Danio rerio spg7, Mitochondrial inner membrane m-AAA protease component paraplegin [E7F2S4]

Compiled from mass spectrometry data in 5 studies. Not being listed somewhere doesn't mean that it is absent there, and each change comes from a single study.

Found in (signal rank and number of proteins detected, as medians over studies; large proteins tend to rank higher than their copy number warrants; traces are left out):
* ventricle  rank 1300 of 5000 (1 study)
* atrium  rank 1600 of 5300 (1 study)
* PAC2 cells  rank 2000 of 6400 (1 study)
* sperm  rank 2300 of 4700 (1 study)
* larval trunk  rank 3400 of 6800 (1 study)
* liver  rank 3200 of 5200 (1 study)